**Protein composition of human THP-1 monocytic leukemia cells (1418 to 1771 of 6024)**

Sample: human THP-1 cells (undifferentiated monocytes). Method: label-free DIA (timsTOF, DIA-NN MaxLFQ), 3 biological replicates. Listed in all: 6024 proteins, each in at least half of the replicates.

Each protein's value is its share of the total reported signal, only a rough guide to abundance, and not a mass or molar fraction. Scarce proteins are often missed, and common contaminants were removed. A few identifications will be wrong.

| Gene | Description | Abundance (ppm) |
| --- | --- | --- |
| SOD2 | Superoxide dismutase [Mn], mitochondrial | 99 |
| NFYC | Nuclear transcription factor Y subunit gamma | 98 |
| SLC7A5 | Large neutral amino acids transporter small subunit 1 | 98 |
| PGM3 | Phosphoacetylglucosamine mutase | 98 |
| RAB1B | Ras-related protein Rab-1B | 98 |
| DDX47 | Probable ATP-dependent RNA helicase DDX47 | 98 |
| NAPRT | Nicotinate phosphoribosyltransferase | 98 |
| CEPT1 | Choline/ethanolaminephosphotransferase 1 | 98 |
| CHERP | Calcium homeostasis endoplasmic reticulum protein | 98 |
| SUPT5H | Transcription elongation factor SPT5 | 97 |
| FAR1 | Fatty acyl-CoA reductase 1 | 97 |
| SH3KBP1 | SH3 domain-containing kinase-binding protein 1 | 97 |
| NDUFS3 | NADH dehydrogenase [ubiquinone] iron-sulfur protein 3, mitochondrial | 97 |
| XPC | DNA repair protein complementing XP-C cells | 97 |
| MTM1 | Myotubularin | 97 |
| CD33 | Myeloid cell surface antigen CD33 | 97 |
| ATP6V0D1 | V-type proton ATPase subunit d 1 | 97 |
| PSMB3 | Proteasome subunit beta type-3 | 97 |
| RBM10 | RNA-binding protein 10 | 97 |
| TM9SF3 | Transmembrane 9 superfamily member 3 | 97 |
| ITGA4 | Integrin alpha-4 | 97 |
| SERPINH1 | Serpin H1 | 97 |
| GYG1 | Glycogenin-1 | 96 |
| RAB32 | Ras-related protein Rab-32 | 96 |
| UROD | Uroporphyrinogen decarboxylase | 96 |
| ARHGAP17 | Rho GTPase-activating protein 17 | 96 |
| IRGQ | Immunity-related GTPase family Q protein | 96 |
| IRAK4 | Interleukin-1 receptor-associated kinase 4 | 95 |
| MCFD2 | Multiple coagulation factor deficiency protein 2 | 95 |
| TM9SF4 | Transmembrane 9 superfamily member 4 | 95 |
| IDH3B | Isocitrate dehydrogenase [NAD] subunit beta, mitochondrial | 95 |
| NIPSNAP3A | Protein NipSnap homolog 3A | 95 |
| PPP6C | Serine/threonine-protein phosphatase 6 catalytic subunit | 95 |
| PITPNB | Phosphatidylinositol transfer protein beta isoform | 95 |
| AGPAT2 | 1-acyl-sn-glycerol-3-phosphate acyltransferase beta | 95 |
| THOP1 | Thimet oligopeptidase | 95 |
| SNAP23 | Synaptosomal-associated protein 23 | 94 |
| PPWD1 | Peptidylprolyl isomerase domain and WD repeat-containing protein 1 | 94 |
| ARPC5L | Actin-related protein 2/3 complex subunit 5-like protein | 94 |
| NDUFAB1 | Acyl carrier protein, mitochondrial | 94 |
| NAA10 | N-alpha-acetyltransferase 10 | 94 |
| BLMH | Bleomycin hydrolase | 94 |
| LYPLAL1 | Lysophospholipase-like protein 1 | 94 |
| PHF6 | PHD finger protein 6 | 94 |
| COX6B1 | Cytochrome c oxidase subunit 6B1 | 94 |
| FIP1L1 | Pre-mRNA 3'-end-processing factor FIP1 | 94 |
| MIX23 | Protein MIX23 | 94 |
| COPS6 | COP9 signalosome complex subunit 6 | 94 |
| AGA | N(4)-(beta-N-acetylglucosaminyl)-L-asparaginase | 94 |
| TOR1AIP1 | Torsin-1A-interacting protein 1 | 94 |
| PLS1 | Plastin-1 | 94 |
| IKBIP | Inhibitor of nuclear factor kappa-B kinase-interacting protein | 94 |
| PRKAR2A | cAMP-dependent protein kinase type II-alpha regulatory subunit | 93 |
| UFD1 | Ubiquitin recognition factor in ER-associated degradation protein 1 | 93 |
| MTHFD2 | Bifunctional methylenetetrahydrofolate dehydrogenase/cyclohydrolase, mitochondrial | 93 |
| ATL3 | Atlastin-3 | 93 |
| BOP1 | Ribosome biogenesis protein BOP1 | 93 |
| TNS3 | Tensin-3 | 93 |
| NDUFA8 | NADH dehydrogenase [ubiquinone] 1 alpha subcomplex subunit 8 | 93 |
| ACSS2 | Acetyl-coenzyme A synthetase, cytoplasmic | 93 |
| SMARCE1 | SWI/SNF-related matrix-associated actin-dependent regulator of chromatin subfamily E member 1 | 93 |
| ERMP1 | Endoplasmic reticulum metallopeptidase 1 | 93 |
| HM13 | Signal peptide peptidase | 93 |
| WBP11 | WW domain-binding protein 11 | 93 |
| VAMP7 | Vesicle-associated membrane protein 7 | 93 |
| STX7 | Syntaxin-7 | 93 |
| OGDH | 2-oxoglutarate dehydrogenase complex component E1 | 93 |
| CELF1 | CUGBP Elav-like family member 1 | 93 |
| NSFL1C | NSFL1 cofactor p47 | 93 |
| GOLPH3 | Golgi phosphoprotein 3 | 93 |
| RANBP2 | E3 SUMO-protein ligase RanBP2 | 93 |
| PACSIN2 | Protein kinase C and casein kinase substrate in neurons protein 2 | 92 |
| RRS1 | Ribosome biogenesis regulatory protein homolog | 92 |
| DUSP3 | Dual specificity protein phosphatase 3 | 92 |
| POLR2L | DNA-directed RNA polymerases I, II, and III subunit RPABC5 | 92 |
| PRPSAP2 | Phosphoribosyl pyrophosphate synthase-associated protein 2 | 92 |
| CEBPA | CCAAT/enhancer-binding protein alpha | 92 |
| PMM2 | Phosphomannomutase 2 | 92 |
| RNASEH2C | Ribonuclease H2 subunit C | 92 |
| CERS2 | Ceramide synthase 2 | 92 |
| PTPN7 | Tyrosine-protein phosphatase non-receptor type 7 | 92 |
| GFPT1 | Glutamine--fructose-6-phosphate aminotransferase [isomerizing] 1 | 92 |
| SH3GL1 | Endophilin-A2 | 92 |
| PPP1CC | Serine/threonine-protein phosphatase PP1-gamma catalytic subunit | 92 |
| CPSF3 | Cleavage and polyadenylation specificity factor subunit 3 | 92 |
| UCK2 | Uridine-cytidine kinase 2 | 91 |
| SIGMAR1 | Sigma non-opioid intracellular receptor 1 | 91 |
| PLPBP | Pyridoxal phosphate homeostasis protein | 91 |
| TAP1 | Antigen peptide transporter 1 | 91 |
| SBDS | Ribosome maturation protein SBDS | 91 |
| UMPS | Uridine 5'-monophosphate synthase | 91 |
| P3H1 | Prolyl 3-hydroxylase 1 | 91 |
| IST1 | IST1 homolog | 91 |
| COIL | Coilin | 91 |
| CCAR2 | Cell cycle and apoptosis regulator protein 2 | 91 |
| RDX | Radixin | 91 |
| CIAPIN1 | Anamorsin | 91 |
| TOMM5 | Mitochondrial import receptor subunit TOM5 homolog | 90 |
| PRKAR1A | cAMP-dependent protein kinase type I-alpha regulatory subunit | 90 |
| AAAS | Aladin | 90 |
| PPP1CB | Serine/threonine-protein phosphatase PP1-beta catalytic subunit | 90 |
| PIN1 | Peptidyl-prolyl cis-trans isomerase NIMA-interacting 1 | 90 |
| IRF8 | Interferon regulatory factor 8 | 90 |
| MPO | Myeloperoxidase | 90 |
| PRPF38A | Pre-mRNA-splicing factor 38A | 90 |
| IDH3G | Isocitrate dehydrogenase [NAD] subunit gamma, mitochondrial | 90 |
| SLC25A13 | Electrogenic aspartate/glutamate antiporter SLC25A13, mitochondrial | 90 |
| COPS4 | COP9 signalosome complex subunit 4 | 90 |
| BAG6 | Large proline-rich protein BAG6 | 90 |
| TMEM43 | Transmembrane protein 43 | 89 |
| CEP170 | Centrosomal protein of 170 kDa | 89 |
| RRM2 | Ribonucleoside-diphosphate reductase subunit M2 | 89 |
| TRMT10C | tRNA methyltransferase 10 homolog C | 89 |
| PCYOX1 | Prenylcysteine oxidase 1 | 89 |
| CZIB | CXXC motif containing zinc binding protein | 89 |
| ACOT1 | Acyl-coenzyme A thioesterase 1 | 89 |
| TGM2 | Protein-glutamine gamma-glutamyltransferase 2 | 89 |
| MRPL38 | Large ribosomal subunit protein mL38 | 89 |
| PRKACA | cAMP-dependent protein kinase catalytic subunit alpha | 89 |
| GNPDA1 | Glucosamine-6-phosphate deaminase 1 | 89 |
| CTBP1 | C-terminal-binding protein 1 | 89 |
| RBM28 | RNA-binding protein 28 | 89 |
| CYFIP1 | Cytoplasmic FMR1-interacting protein 1 | 89 |
| GPS1 | COP9 signalosome complex subunit 1 | 88 |
| UBLCP1 | Ubiquitin-like domain-containing CTD phosphatase 1 | 88 |
| CIAO1 | Probable cytosolic iron-sulfur protein assembly protein CIAO1 | 88 |
| MRPL22 | Large ribosomal subunit protein uL22m | 88 |
| TMED3 | Transmembrane emp24 domain-containing protein 3 | 88 |
| ASF1A | Histone chaperone ASF1A | 88 |
| LCP2 | Lymphocyte cytosolic protein 2 | 88 |
| AGK | Acylglycerol kinase, mitochondrial | 88 |
| CSRP1 | Cysteine and glycine-rich protein 1 | 88 |
| ADSL | Adenylosuccinate lyase | 88 |
| RPA3 | Replication protein A 14 kDa subunit | 87 |
| BAZ1B | Tyrosine-protein kinase BAZ1B | 87 |
| UQCRH | Cytochrome b-c1 complex subunit 6, mitochondrial | 87 |
| CHMP2A | Charged multivesicular body protein 2a | 87 |
| LAT2 | Linker for activation of T-cells family member 2 | 87 |
| PRKAA1 | 5'-AMP-activated protein kinase catalytic subunit alpha-1 | 87 |
| ATP6AP2 | Renin receptor | 87 |
| MOB1B/MOB1A | MOB kinase activator 1B | 87 |
| RMDN3 | Regulator of microtubule dynamics protein 3 | 87 |
| PRP4K | Serine/threonine-protein kinase PRP4 homolog | 87 |
| ERO1A | ERO1-like protein alpha | 87 |
| IK | Protein Red | 87 |
| NUDT3 | Diphosphoinositol polyphosphate phosphohydrolase 1 | 86 |
| MRPS22 | Small ribosomal subunit protein mS22 | 86 |
| PPIL3 | Peptidyl-prolyl cis-trans isomerase-like 3 | 86 |
| GATAD2A | Transcriptional repressor p66-alpha | 86 |
| ARHGAP45 | Rho GTPase-activating protein 45 | 86 |
| SLC25A11 | Mitochondrial 2-oxoglutarate/malate carrier protein | 86 |
| CHURC1 | Protein Churchill | 86 |
| STAG2 | Cohesin subunit SA-2 | 86 |
| LACTB2 | Endoribonuclease LACTB2 | 86 |
| ADPGK | ADP-dependent glucokinase | 86 |
| UBQLN4 | Ubiquilin-4 | 86 |
| CAB39 | Calcium-binding protein 39 | 86 |
| ACACA | Acetyl-CoA carboxylase 1 | 86 |
| FOXK1 | Forkhead box protein K1 | 86 |
| NOL7 | U3 small nucleolar RNA-associated protein NOL7 | 85 |
| GLYR1 | Cytokine-like nuclear factor N-PAC | 85 |
| XPO5 | Exportin-5 | 85 |
| RBPJ | Recombining binding protein suppressor of hairless | 85 |
| SMCHD1 | Structural maintenance of chromosomes flexible hinge domain-containing protein 1 | 85 |
| PUS1 | Pseudouridylate synthase 1 homolog | 85 |
| RPL26 | Large ribosomal subunit protein uL24 | 85 |
| NAGA | Alpha-N-acetylgalactosaminidase | 85 |
| RAE1 | mRNA export factor RAE1 | 85 |
| QDPR | Dihydropteridine reductase | 85 |
| G3BP2 | Ras GTPase-activating protein-binding protein 2 | 85 |
| CHTOP | Chromatin target of PRMT1 protein | 85 |
| PRRC2A | Protein PRRC2A | 85 |
| TMEM97 | Sigma intracellular receptor 2 | 85 |
| ZC3HAV1L | Zinc finger CCCH-type antiviral protein 1-like | 85 |
| AFG3L2 | Mitochondrial inner membrane m-AAA protease component AFG3L2 | 85 |
| ECPAS | Proteasome adapter and scaffold protein ECM29 | 84 |
| ATP6V1H | V-type proton ATPase subunit H | 84 |
| CASP3 | Caspase-3 | 84 |
| WBP2 | WW domain-binding protein 2 | 84 |
| SYAP1 | Synapse-associated protein 1 | 84 |
| PPP2R2A | Serine/threonine-protein phosphatase 2A 55 kDa regulatory subunit B alpha isoform | 84 |
| CHID1 | Chitinase domain-containing protein 1 | 84 |
| SERPINB1 | Leukocyte elastase inhibitor | 84 |
| RALB | Ras-related protein Ral-B | 84 |
| IDE | Insulin-degrading enzyme | 84 |
| HDAC2 | Histone deacetylase 2 | 84 |
| PBDC1 | Protein PBDC1 | 84 |
| SNX1 | Sorting nexin-1 | 84 |
| PGM1 | Phosphoglucomutase-1 | 84 |
| RCOR1 | REST corepressor 1 | 84 |
| NDUFS2 | NADH dehydrogenase [ubiquinone] iron-sulfur protein 2, mitochondrial | 84 |
| SIN3A | Paired amphipathic helix protein Sin3a | 84 |
| UQCRB | Cytochrome b-c1 complex subunit 7 | 84 |
| CYP51A1 | Lanosterol 14-alpha demethylase | 84 |
| DAGLB | Diacylglycerol lipase-beta | 84 |
| SEC24D | Protein transport protein Sec24D | 83 |
| PPP2R5D | Serine/threonine-protein phosphatase 2A 56 kDa regulatory subunit delta isoform | 83 |
| PCCA | Propionyl-CoA carboxylase alpha chain, mitochondrial | 83 |
| GPX4 | Phospholipid hydroperoxide glutathione peroxidase GPX4 | 83 |
| POLD1 | DNA polymerase delta catalytic subunit | 83 |
| PLBD2 | Putative phospholipase B-like 2 | 83 |
| CPT1A | Carnitine O-palmitoyltransferase 1, liver isoform | 83 |
| CSTF1 | Cleavage stimulation factor subunit 1 | 83 |
| NHERF1 | Na(+)/H(+) exchange regulatory cofactor NHE-RF1 | 83 |
| GTF2F2 | General transcription factor IIF subunit 2 | 83 |
| PAIP1 | Polyadenylate-binding protein-interacting protein 1 | 83 |
| TIMM44 | Mitochondrial import inner membrane translocase subunit TIM44 | 83 |
| HDHD5 | Haloacid dehalogenase-like hydrolase domain-containing 5 | 83 |
| STK24 | Serine/threonine-protein kinase 24 | 83 |
| LTV1 | Protein LTV1 homolog | 83 |
| SCAF4 | SR-related and CTD-associated factor 4 | 83 |
| LSS | Lanosterol synthase | 83 |
| BTK | Tyrosine-protein kinase BTK | 82 |
| CHCHD2 | Coiled-coil-helix-coiled-coil-helix domain-containing protein 2 | 82 |
| DYNC1LI1 | Cytoplasmic dynein 1 light intermediate chain 1 | 82 |
| DCTPP1 | dCTP pyrophosphatase 1 | 82 |
| TAF15 | TATA-binding protein-associated factor 2N | 82 |
| FUNDC2 | FUN14 domain-containing protein 2 | 82 |
| EBP | 3-beta-hydroxysteroid-Delta(8),Delta(7)-isomerase | 82 |
| ABCD3 | ATP-binding cassette sub-family D member 3 | 82 |
| MTX1 | Metaxin-1 | 82 |
| IMPDH1 | Inosine-5'-monophosphate dehydrogenase 1 | 82 |
| HEATR1 | HEAT repeat-containing protein 1 | 82 |
| PSMB10 | Proteasome subunit beta type-10 | 81 |
| PRPF31 | U4/U6 small nuclear ribonucleoprotein Prp31 | 81 |
| ANPEP | Aminopeptidase N | 81 |
| PFAS | Phosphoribosylformylglycinamidine synthase | 81 |
| CTSA | Lysosomal protective protein | 81 |
| HLA-DRB1 | HLA class II histocompatibility antigen, DRB1 beta chain | 81 |
| PUM3 | Pumilio homolog 3 | 81 |
| NUP37 | Nucleoporin Nup37 | 81 |
| SCAMP2 | Secretory carrier-associated membrane protein 2 | 81 |
| PPID | Peptidyl-prolyl cis-trans isomerase D | 81 |
| CFDP1 | Craniofacial development protein 1 | 81 |
| GDI1 | Rab GDP dissociation inhibitor alpha | 81 |
| FCGR1A | High affinity immunoglobulin gamma Fc receptor I | 81 |
| WDR43 | WD repeat-containing protein 43 | 81 |
| ZC3H14 | Zinc finger CCCH domain-containing protein 14 | 81 |
| BRD3 | Bromodomain-containing protein 3 | 81 |
| YBX3 | Y-box-binding protein 3 | 81 |
| DPM1 | Dolichol-phosphate mannosyltransferase subunit 1 | 81 |
| TRAPPC8 | Trafficking protein particle complex subunit 8 | 81 |
| SRPK1 | SRSF protein kinase 1 | 80 |
| ELMO1 | Engulfment and cell motility protein 1 | 80 |
| KRR1 | KRR1 small subunit processome component homolog | 80 |
| IRF3 | Interferon regulatory factor 3 | 80 |
| POLR2H | DNA-directed RNA polymerases I, II, and III subunit RPABC3 | 80 |
| STK26 | Serine/threonine-protein kinase 26 | 80 |
| CASP1 | Caspase-1 | 80 |
| AARS2 | Alanine--tRNA ligase, mitochondrial | 80 |
| ME1 | NADP-dependent malic enzyme | 80 |
| THOC2 | THO complex subunit 2 | 80 |
| METTL1 | tRNA (guanine-N(7)-)-methyltransferase | 80 |
| BAX | Apoptosis regulator BAX | 80 |
| USP15 | Ubiquitin carboxyl-terminal hydrolase 15 | 80 |
| UQCRC2 | Cytochrome b-c1 complex subunit 2, mitochondrial | 80 |
| REEP5 | Receptor expression-enhancing protein 5 | 80 |
| RABGGTA | Geranylgeranyl transferase type-2 subunit alpha | 80 |
| ADRM1 | Proteasomal ubiquitin receptor ADRM1 | 80 |
| USP8 | Ubiquitin carboxyl-terminal hydrolase 8 | 79 |
| GATAD2B | Transcriptional repressor p66-beta | 79 |
| RAB3GAP1 | Rab3 GTPase-activating protein catalytic subunit | 79 |
| PPIG | Peptidyl-prolyl cis-trans isomerase G | 79 |
| BCL7A | B-cell CLL/lymphoma 7 protein family member A | 79 |
| RPIA | Ribose-5-phosphate isomerase | 79 |
| PEX19 | Peroxisomal biogenesis factor 19 | 79 |
| POLR1F | DNA-directed RNA polymerase I subunit RPA43 | 79 |
| SMARCC1 | SWI/SNF complex subunit SMARCC1 | 79 |
| GRWD1 | Glutamate-rich WD repeat-containing protein 1 | 79 |
| PEX11B | Peroxisomal membrane protein 11B | 79 |
| MRPL53 | Large ribosomal subunit protein mL53 | 79 |
| ATAD1 | Outer mitochondrial transmembrane helix translocase | 79 |
| SEPHS1 | Selenide, water dikinase 1 | 79 |
| SLC16A1 | Monocarboxylate transporter 1 | 78 |
| PTRHD1 | Putative peptidyl-tRNA hydrolase PTRHD1 | 78 |
| MRPL14 | Large ribosomal subunit protein uL14m | 78 |
| EARS2 | Nondiscriminating glutamyl-tRNA synthetase EARS2, mitochondrial | 78 |
| SERPINB6 | Serpin B6 | 78 |
| CHD1L | Chromodomain-helicase-DNA-binding protein 1-like | 78 |
| AGPS | Alkyldihydroxyacetonephosphate synthase, peroxisomal | 78 |
| CHMP1A | Charged multivesicular body protein 1a | 78 |
| COPS2 | COP9 signalosome complex subunit 2 | 78 |
| H1-10 | Histone H1.10 | 78 |
| RHEB | GTP-binding protein Rheb | 78 |
| BIN2 | Bridging integrator 2 | 78 |
| CLTB | Clathrin light chain B | 78 |
| RFC2 | Replication factor C subunit 2 | 78 |
| OAT | Ornithine aminotransferase, mitochondrial | 78 |
| NECTIN2 | Nectin-2 | 78 |
| RAB31 | Ras-related protein Rab-31 | 77 |
| OGFR | Opioid growth factor receptor | 77 |
| LYPLA2 | Acyl-protein thioesterase 2 | 77 |
| MYO6 | Unconventional myosin-VI | 77 |
| STAT3 | Signal transducer and activator of transcription 3 | 77 |
| ARL6IP5 | PRA1 family protein 3 | 77 |
| PWP2 | Periodic tryptophan protein 2 homolog | 77 |
| SATB1 | DNA-binding protein SATB1 | 77 |
| DNAAF5 | Dynein axonemal assembly factor 5 | 77 |
| MOB3A | MOB kinase activator 3A | 77 |
| DHRS7 | Dehydrogenase/reductase SDR family member 7 | 77 |
| PYM1 | Partner of Y14 and mago | 77 |
| ATP6V1C1 | V-type proton ATPase subunit C 1 | 77 |
| ATP6AP1 | V-type proton ATPase subunit S1 | 77 |
| WDFY1 | WD repeat and FYVE domain-containing protein 1 | 76 |
| NOP10 | H/ACA ribonucleoprotein complex subunit 3 | 76 |
| SLC17A5 | Sialin | 76 |
| SEC62 | Translocation protein SEC62 | 76 |
| PLP2 | Proteolipid protein 2 | 76 |
| DNASE2 | Deoxyribonuclease-2-alpha | 76 |
| EEA1 | Early endosome antigen 1 | 76 |
| GRSF1 | G-rich sequence factor 1 | 76 |
| CPD | Carboxypeptidase D | 76 |
| MTCH2 | Mitochondrial carrier homolog 2 | 76 |
| ZC3H15 | Zinc finger CCCH domain-containing protein 15 | 76 |
| FMNL1 | Formin-like protein 1 | 75 |
| YTHDF2 | YTH domain-containing family protein 2 | 75 |
| MOGS | Mannosyl-oligosaccharide glucosidase | 75 |
| MIEN1 | Migration and invasion enhancer 1 | 75 |
| UAP1 | UDP-N-acetylhexosamine pyrophosphorylase | 75 |
| RO60 | RNA-binding protein RO60 | 75 |
| PDXDC1 | Pyridoxal-dependent decarboxylase domain-containing protein 1 | 75 |
| U2SURP | U2 snRNP-associated SURP motif-containing protein | 75 |
| GLB1 | Beta-galactosidase | 75 |
| TIMM23 | Mitochondrial import inner membrane translocase subunit Tim23 | 75 |
| PKN1 | Serine/threonine-protein kinase N1 | 75 |
| TOMM34 | Mitochondrial import receptor subunit TOM34 | 75 |
| FLII | Protein flightless-1 homolog | 75 |
| ZCCHC3 | Zinc finger CCHC domain-containing protein 3 | 75 |
| SMU1 | WD40 repeat-containing protein SMU1 | 75 |
| ALDH5A1 | Succinate-semialdehyde dehydrogenase, mitochondrial | 75 |
| CASP6 | Caspase-6 | 74 |
| SNUPN | Snurportin-1 | 74 |
| SLC25A10 | Mitochondrial dicarboxylate carrier | 74 |
| NDUFA9 | NADH dehydrogenase [ubiquinone] 1 alpha subcomplex subunit 9, mitochondrial | 74 |
| MRPS23 | Small ribosomal subunit protein mS23 | 74 |
| ATP13A1 | Endoplasmic reticulum transmembrane helix translocase | 74 |
| LSM12 | Protein LSM12 | 74 |
| SAFB2 | Scaffold attachment factor B2 | 74 |
| GAPVD1 | GTPase-activating protein and VPS9 domain-containing protein 1 | 74 |
| LETM1 | Mitochondrial proton/calcium exchanger protein | 74 |
| TBL3 | Transducin beta-like protein 3 | 74 |
| POLR2B | DNA-directed RNA polymerase II subunit RPB2 | 74 |
| CNOT1 | CCR4-NOT transcription complex subunit 1 | 74 |
| SLC7A1 | High affinity cationic amino acid transporter 1 | 74 |
| NOB1 | RNA-binding protein NOB1 | 74 |
| SLC25A4 | ADP/ATP translocase 1 | 74 |
| MRPL45 | Large ribosomal subunit protein mL45 | 74 |
| NDUFB10 | NADH dehydrogenase [ubiquinone] 1 beta subcomplex subunit 10 | 73 |
| COA3 | Cytochrome c oxidase assembly factor 3 homolog, mitochondrial | 73 |
| EXOSC2 | Exosome complex component RRP4 | 73 |
| PDS5A | Sister chromatid cohesion protein PDS5 homolog A | 73 |
| PYGB | Glycogen phosphorylase, brain form | 73 |
| ARHGAP4 | Rho GTPase-activating protein 4 | 73 |
| GORASP2 | Golgi reassembly-stacking protein 2 | 73 |